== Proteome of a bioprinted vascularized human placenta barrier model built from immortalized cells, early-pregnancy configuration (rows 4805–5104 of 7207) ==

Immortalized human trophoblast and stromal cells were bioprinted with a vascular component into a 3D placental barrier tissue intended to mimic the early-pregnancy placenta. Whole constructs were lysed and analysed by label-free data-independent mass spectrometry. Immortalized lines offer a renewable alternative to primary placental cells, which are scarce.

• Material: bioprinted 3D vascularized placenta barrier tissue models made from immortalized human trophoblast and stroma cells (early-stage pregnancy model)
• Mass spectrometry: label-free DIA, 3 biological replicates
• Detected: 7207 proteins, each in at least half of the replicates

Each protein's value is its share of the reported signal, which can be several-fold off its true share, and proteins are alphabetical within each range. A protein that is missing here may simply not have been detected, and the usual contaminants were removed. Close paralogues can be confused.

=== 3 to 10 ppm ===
{"Gene": "ABCC12", "Accession": "Q96J65"}
{"Gene": "ABHD17B", "Accession": "Q5VST6"}
{"Gene": "ABLIM1", "Accession": "O14639"}
{"Gene": "ACOT8", "Accession": "O14734"}
{"Gene": "ACTR6", "Accession": "Q9GZN1"}
{"Gene": "ADAMTS12", "Accession": "P58397"}
{"Gene": "ADSS1", "Accession": "Q8N142"}
{"Gene": "AGAP3", "Accession": "Q96P47"}
{"Gene": "AGTPBP1", "Accession": "Q9UPW5"}
{"Gene": "AHNAK2", "Accession": "Q8IVF2"}
{"Gene": "AK5", "Accession": "Q9Y6K8"}
{"Gene": "AKT3", "Accession": "Q9Y243"}
{"Gene": "ALDH5A1", "Accession": "P51649"}
{"Gene": "ALG12", "Accession": "Q9BV10"}
{"Gene": "ANTXR1", "Accession": "Q9H6X2"}
{"Gene": "AP4B1", "Accession": "Q9Y6B7"}
{"Gene": "AP4E1", "Accession": "Q9UPM8"}
{"Gene": "AP5Z1", "Accession": "O43299"}
{"Gene": "APH1A", "Accession": "Q96BI3"}
{"Gene": "ARAP3", "Accession": "Q8WWN8"}
{"Gene": "ARFGEF3", "Accession": "Q5TH69"}
{"Gene": "ARHGEF11", "Accession": "O15085"}
{"Gene": "ARID4B", "Accession": "Q4LE39"}
{"Gene": "ARK2N", "Accession": "Q96B23"}
{"Gene": "ARPIN", "Accession": "Q7Z6K5"}
{"Gene": "ARVCF", "Accession": "O00192"}
{"Gene": "ATG101", "Accession": "Q9BSB4"}
{"Gene": "ATP9A", "Accession": "O75110"}
{"Gene": "ATPAF1", "Accession": "Q5TC12"}
{"Gene": "ATXN7L3B", "Accession": "Q96GX2"}
{"Gene": "BACE2", "Accession": "Q9Y5Z0"}
{"Gene": "BIN2", "Accession": "Q9UBW5"}
{"Gene": "BLOC1S1", "Accession": "P78537"}
{"Gene": "BMAL1", "Accession": "O00327"}
{"Gene": "BTD", "Accession": "P43251"}
{"Gene": "C1R", "Accession": "P00736"}
{"Gene": "C5orf22", "Accession": "Q49AR2"}
{"Gene": "CBX4", "Accession": "O00257"}
{"Gene": "CCDC88A", "Accession": "Q3V6T2"}
{"Gene": "CCNB2", "Accession": "O95067"}
{"Gene": "CCNDBP1", "Accession": "O95273"}
{"Gene": "CD248", "Accession": "Q9HCU0"}
{"Gene": "CDK9", "Accession": "P50750"}
{"Gene": "CEP76", "Accession": "Q8TAP6"}
{"Gene": "CEP85", "Accession": "Q6P2H3"}
{"Gene": "CFD", "Accession": "P00746"}
{"Gene": "CHAMP1", "Accession": "Q96JM3"}
{"Gene": "CHEK2", "Accession": "O96017"}
{"Gene": "CHMP1A", "Accession": "Q9HD42"}
{"Gene": "CHMP4A", "Accession": "Q9BY43"}
{"Gene": "CIAO3", "Accession": "Q9H6Q4"}
{"Gene": "CISD3", "Accession": "P0C7P0"}
{"Gene": "CLCN7", "Accession": "P51798"}
{"Gene": "CLEC11A", "Accession": "Q9Y240"}
{"Gene": "CMTM4", "Accession": "Q8IZR5"}
{"Gene": "CNPY4", "Accession": "Q8N129"}
{"Gene": "COLEC12", "Accession": "Q5KU26"}
{"Gene": "COQ6", "Accession": "Q9Y2Z9"}
{"Gene": "CORO1A", "Accession": "P31146"}
{"Gene": "CTCF", "Accession": "P49711"}
{"Gene": "CTTNBP2NL", "Accession": "Q9P2B4"}
{"Gene": "CYBC1", "Accession": "Q9BQA9"}
{"Gene": "CYTH2", "Accession": "Q99418"}
{"Gene": "DCBLD2", "Accession": "Q96PD2"}
{"Gene": "DDX3Y", "Accession": "O15523"}
{"Gene": "DDX43", "Accession": "Q9NXZ2"}
{"Gene": "DDX55", "Accession": "Q8NHQ9"}
{"Gene": "DES", "Accession": "P17661"}
{"Gene": "DGUOK", "Accession": "Q16854"}
{"Gene": "DHX57", "Accession": "Q6P158"}
{"Gene": "DNAH11", "Accession": "Q96DT5"}
{"Gene": "EFHD1", "Accession": "Q9BUP0"}
{"Gene": "ELOA", "Accession": "Q14241"}
{"Gene": "ENPP2", "Accession": "Q13822"}
{"Gene": "EPB41", "Accession": "P11171"}
{"Gene": "EPHB4", "Accession": "P54760"}
{"Gene": "ERAL1", "Accession": "O75616"}
{"Gene": "ESPN", "Accession": "B1AK53"}
{"Gene": "EXOG", "Accession": "Q9Y2C4"}
{"Gene": "FAM210B", "Accession": "Q96KR6"}
{"Gene": "FAR2", "Accession": "Q96K12"}
{"Gene": "FBXO38", "Accession": "Q6PIJ6"}
{"Gene": "FBXO4", "Accession": "Q9UKT5"}
{"Gene": "FBXW11", "Accession": "Q9UKB1"}
{"Gene": "FKRP", "Accession": "Q9H9S5"}
{"Gene": "GABARAPL2", "Accession": "P60520"}
{"Gene": "GALNT10", "Accession": "Q86SR1"}
{"Gene": "GAMT", "Accession": "Q14353"}
{"Gene": "GATAD2B", "Accession": "Q8WXI9"}
{"Gene": "GDPD1", "Accession": "Q8N9F7"}
{"Gene": "GGA2", "Accession": "Q9UJY4"}
{"Gene": "GJA5", "Accession": "P36382"}
{"Gene": "GLTP", "Accession": "Q9NZD2"}
{"Gene": "GMIP", "Accession": "Q9P107"}
{"Gene": "GPKOW", "Accession": "Q92917"}
{"Gene": "GTF2F1", "Accession": "P35269"}
{"Gene": "GTF2H1", "Accession": "P32780"}
{"Gene": "GTF2H4", "Accession": "Q92759"}
{"Gene": "H1-4", "Accession": "P10412"}
{"Gene": "H2AC18", "Accession": "Q6FI13"}
{"Gene": "HACE1", "Accession": "Q8IYU2"}
{"Gene": "HAUS5", "Accession": "O94927"}
{"Gene": "HDHD2", "Accession": "Q9H0R4"}
{"Gene": "HEATR6", "Accession": "Q6AI08"}
{"Gene": "HELZ", "Accession": "P42694"}
{"Gene": "HERC2", "Accession": "O95714"}
{"Gene": "HGH1", "Accession": "Q9BTY7"}
{"Gene": "HOOK2", "Accession": "Q96ED9"}
{"Gene": "HPDL", "Accession": "Q96IR7"}
{"Gene": "HPS3", "Accession": "Q969F9"}
{"Gene": "HUS1", "Accession": "O60921"}
{"Gene": "ICA1", "Accession": "Q05084"}
{"Gene": "IFIT1", "Accession": "P09914"}
{"Gene": "IFIT3", "Accession": "O14879"}
{"Gene": "IFT70A", "Accession": "Q86WT1"}
{"Gene": "IGFBP2", "Accession": "P18065"}
{"Gene": "IGFBP7", "Accession": "Q16270"}
{"Gene": "IKBKB", "Accession": "O14920"}
{"Gene": "IMP3", "Accession": "Q9NV31"}
{"Gene": "IMPDH1", "Accession": "P20839"}
{"Gene": "INTS11", "Accession": "Q5TA45"}
{"Gene": "INTS9", "Accession": "Q9NV88"}
{"Gene": "IREB2", "Accession": "P48200"}
{"Gene": "KBTBD2", "Accession": "Q8IY47"}
{"Gene": "KEAP1", "Accession": "Q14145"}
{"Gene": "KIF15", "Accession": "Q9NS87"}
{"Gene": "KIF3B", "Accession": "O15066"}
{"Gene": "KLC4", "Accession": "Q9NSK0"}
{"Gene": "KLHDC4", "Accession": "Q8TBB5"}
{"Gene": "LDLRAP1", "Accession": "Q5SW96"}
{"Gene": "LPCAT4", "Accession": "Q643R3"}
{"Gene": "LRRC41", "Accession": "Q15345"}
{"Gene": "MAGEA4", "Accession": "P43358"}
{"Gene": "MAP4K2", "Accession": "Q12851"}
{"Gene": "MAPK7", "Accession": "Q13164"}
{"Gene": "MAPK8", "Accession": "P45983"}
{"Gene": "MARCKSL1", "Accession": "P49006"}
{"Gene": "MARS2", "Accession": "Q96GW9"}
{"Gene": "MED1", "Accession": "Q15648"}
{"Gene": "MED16", "Accession": "Q9Y2X0"}
{"Gene": "MEN1", "Accession": "O00255"}
{"Gene": "MFAP1", "Accession": "P55081"}
{"Gene": "MIDEAS", "Accession": "Q6PJG2"}
{"Gene": "MIEN1", "Accession": "Q9BRT3"}
{"Gene": "MIX23", "Accession": "Q4VC31"}
{"Gene": "MLLT1", "Accession": "Q03111"}
{"Gene": "MLST8", "Accession": "Q9BVC4"}
{"Gene": "MMAA", "Accession": "Q8IVH4"}
{"Gene": "MORF4L1", "Accession": "Q9UBU8"}
{"Gene": "MORF4L2", "Accession": "Q15014"}
{"Gene": "MPHOSPH10", "Accession": "O00566"}
{"Gene": "MRPL55", "Accession": "Q7Z7F7"}
{"Gene": "MRPL58", "Accession": "Q14197"}
{"Gene": "MRPS11", "Accession": "P82912"}
{"Gene": "MRPS14", "Accession": "O60783"}
{"Gene": "MRPS18A", "Accession": "Q9NVS2"}
{"Gene": "MRPS25", "Accession": "P82663"}
{"Gene": "MRPS7", "Accession": "Q9Y2R9"}
{"Gene": "MT-ND1", "Accession": "P03886"}
{"Gene": "MTARC2", "Accession": "Q969Z3"}
{"Gene": "MVB12A", "Accession": "Q96EY5"}
{"Gene": "N4BP1", "Accession": "O75113"}
{"Gene": "NADK", "Accession": "O95544"}
{"Gene": "NAGPA", "Accession": "Q9UK23"}
{"Gene": "NCCRP1", "Accession": "Q6ZVX7"}
{"Gene": "NDST1", "Accession": "P52848"}
{"Gene": "NDUFAF5", "Accession": "Q5TEU4"}
{"Gene": "NDUFV2", "Accession": "P19404"}
{"Gene": "NOL10", "Accession": "Q9BSC4"}
{"Gene": "NOL6", "Accession": "Q9H6R4"}
{"Gene": "NPM3", "Accession": "O75607"}
{"Gene": "NSUN5", "Accession": "Q96P11"}
{"Gene": "NTPCR", "Accession": "Q9BSD7"}
{"Gene": "NUBP1", "Accession": "P53384"}
{"Gene": "NUFIP2", "Accession": "Q7Z417"}
{"Gene": "NUMBL", "Accession": "Q9Y6R0"}
{"Gene": "NUP62", "Accession": "P37198"}
{"Gene": "NUSAP1", "Accession": "Q9BXS6"}
{"Gene": "OGN", "Accession": "P20774"}
{"Gene": "P4HTM", "Accession": "Q9NXG6"}
{"Gene": "PAFAH2", "Accession": "Q99487"}
{"Gene": "PARG", "Accession": "Q86W56"}
{"Gene": "PCOLCE", "Accession": "Q15113"}
{"Gene": "PCTP", "Accession": "Q9UKL6"}
{"Gene": "PDE4DIP", "Accession": "Q5VU43"}
{"Gene": "PDK3", "Accession": "Q15120"}
{"Gene": "PEX3", "Accession": "P56589"}
{"Gene": "PEX5", "Accession": "P50542"}
{"Gene": "PFDN4", "Accession": "Q9NQP4"}
{"Gene": "PFKFB2", "Accession": "O60825"}
{"Gene": "PFKFB3", "Accession": "Q16875"}
{"Gene": "PGPEP1", "Accession": "Q9NXJ5"}
{"Gene": "PHF5A", "Accession": "Q7RTV0"}
{"Gene": "PHKA2", "Accession": "P46019"}
{"Gene": "PI4K2B", "Accession": "Q8TCG2"}
{"Gene": "PIK3C2B", "Accession": "O00750"}
{"Gene": "PIKFYVE", "Accession": "Q9Y2I7"}
{"Gene": "PLEKHF1", "Accession": "Q96S99"}
{"Gene": "PLK1", "Accession": "P53350"}
{"Gene": "PLXNB1", "Accession": "O43157"}
{"Gene": "PNISR", "Accession": "Q8TF01"}
{"Gene": "PNMT", "Accession": "P11086"}
{"Gene": "POLE2", "Accession": "P56282"}
{"Gene": "PPIE", "Accession": "Q9UNP9"}
{"Gene": "PRSS23", "Accession": "O95084"}
{"Gene": "PSCA", "Accession": "O43653"}
{"Gene": "PTDSS1", "Accession": "P48651"}
{"Gene": "RANBP9", "Accession": "Q96S59"}
{"Gene": "RAP2C", "Accession": "Q9Y3L5"}
{"Gene": "RASA3", "Accession": "Q14644"}
{"Gene": "RBCK1", "Accession": "Q9BYM8"}
{"Gene": "RBMX2", "Accession": "Q9Y388"}
{"Gene": "RBPJ", "Accession": "Q06330"}
{"Gene": "RDH10", "Accession": "Q8IZV5"}
{"Gene": "RETREG2", "Accession": "Q8NC44"}
{"Gene": "RHBDF2", "Accession": "Q6PJF5"}
{"Gene": "RHOF", "Accession": "Q9HBH0"}
{"Gene": "RIN2", "Accession": "Q8WYP3"}
{"Gene": "RIOK2", "Accession": "Q9BVS4"}
{"Gene": "RLIG1", "Accession": "Q8N999"}
{"Gene": "RNF114", "Accession": "Q9Y508"}
{"Gene": "RNF13", "Accession": "O43567"}
{"Gene": "RNF14", "Accession": "Q9UBS8"}
{"Gene": "RNF31", "Accession": "Q96EP0"}
{"Gene": "RPE", "Accession": "Q96AT9"}
{"Gene": "RPL26", "Accession": "P61254"}
{"Gene": "RRS1", "Accession": "Q15050"}
{"Gene": "RSPRY1", "Accession": "Q96DX4"}
{"Gene": "RWDD1", "Accession": "Q9H446"}
{"Gene": "SACS", "Accession": "Q9NZJ4"}
{"Gene": "SCAF8", "Accession": "Q9UPN6"}
{"Gene": "SDF2", "Accession": "Q99470"}
{"Gene": "SEC14L1", "Accession": "Q92503"}
{"Gene": "SELENBP1", "Accession": "Q13228"}
{"Gene": "SELENOS", "Accession": "Q9BQE4"}
{"Gene": "SENP3", "Accession": "Q9H4L4"}
{"Gene": "SEPHS2", "Accession": "Q99611"}
{"Gene": "SH3BGRL2", "Accession": "Q9UJC5"}
{"Gene": "SHROOM4", "Accession": "Q9ULL8"}
{"Gene": "SLC20A1", "Accession": "Q8WUM9"}
{"Gene": "SLC35A1", "Accession": "P78382"}
{"Gene": "SLC39A11", "Accession": "Q8N1S5"}
{"Gene": "SLC7A11", "Accession": "Q9UPY5"}
{"Gene": "SLC7A7", "Accession": "Q9UM01"}
{"Gene": "SLC9A6", "Accession": "Q92581"}
{"Gene": "SLTM", "Accession": "Q9NWH9"}
{"Gene": "SLU7", "Accession": "O95391"}
{"Gene": "SMC5", "Accession": "Q8IY18"}
{"Gene": "SMYD2", "Accession": "Q9NRG4"}
{"Gene": "SOS1", "Accession": "Q07889"}
{"Gene": "SPAG5", "Accession": "Q96R06"}
{"Gene": "SPATA20", "Accession": "Q8TB22"}
{"Gene": "SPICE1", "Accession": "Q8N0Z3"}
{"Gene": "SPOUT1", "Accession": "Q5T280"}
{"Gene": "SPTLC3", "Accession": "Q9NUV7"}
{"Gene": "SQSTM1", "Accession": "Q13501"}
{"Gene": "SRR", "Accession": "Q9GZT4"}
{"Gene": "STK25", "Accession": "O00506"}
{"Gene": "STK38L", "Accession": "Q9Y2H1"}
{"Gene": "STON1", "Accession": "Q9Y6Q2"}
{"Gene": "STXBP5", "Accession": "Q5T5C0"}
{"Gene": "SUOX", "Accession": "P51687"}
{"Gene": "SURF6", "Accession": "O75683"}
{"Gene": "SUZ12", "Accession": "Q15022"}
{"Gene": "SYNGR1", "Accession": "O43759"}
{"Gene": "SYT1", "Accession": "P21579"}
{"Gene": "TAF5", "Accession": "Q15542"}
{"Gene": "TAOK2", "Accession": "Q9UL54"}
{"Gene": "TBC1D10A", "Accession": "Q9BXI6"}
{"Gene": "TBPL1", "Accession": "P62380"}
{"Gene": "TERF2", "Accession": "Q15554"}
{"Gene": "TFAP2C", "Accession": "Q92754"}
{"Gene": "TGS1", "Accession": "Q96RS0"}
{"Gene": "TIMELESS", "Accession": "Q9UNS1"}
{"Gene": "TIMM29", "Accession": "Q9BSF4"}
{"Gene": "TJP3", "Accession": "O95049"}
{"Gene": "TMEM132A", "Accession": "Q24JP5"}
{"Gene": "TMEM63B", "Accession": "Q5T3F8"}
{"Gene": "TMLHE", "Accession": "Q9NVH6"}
{"Gene": "TPM2", "Accession": "P07951"}
{"Gene": "TRAPPC13", "Accession": "A5PLN9"}
{"Gene": "TRIM22", "Accession": "Q8IYM9"}
{"Gene": "TRIM65", "Accession": "Q6PJ69"}
{"Gene": "TRIR", "Accession": "Q9BQ61"}
{"Gene": "TRMT61A", "Accession": "Q96FX7"}
{"Gene": "TTC5", "Accession": "Q8N0Z6"}
{"Gene": "TUBGCP4", "Accession": "Q9UGJ1"}
{"Gene": "UBAP2", "Accession": "Q5T6F2"}
{"Gene": "UBE2D1", "Accession": "P51668"}
{"Gene": "UBE2L6", "Accession": "O14933"}
{"Gene": "UBP1", "Accession": "Q9NZI7"}
{"Gene": "UBR3", "Accession": "Q6ZT12"}
{"Gene": "VMA21", "Accession": "Q3ZAQ7"}
{"Gene": "VRK2", "Accession": "Q86Y07"}
{"Gene": "WWC3", "Accession": "Q9ULE0"}
{"Gene": "YRDC", "Accession": "Q86U90"}
{"Gene": "YTHDF3", "Accession": "Q7Z739"}
{"Gene": "ZFAND1", "Accession": "Q8TCF1"}
{"Gene": "ZSWIM8", "Accession": "A7E2V4"}
{"Gene": "ZYG11B", "Accession": "Q9C0D3"}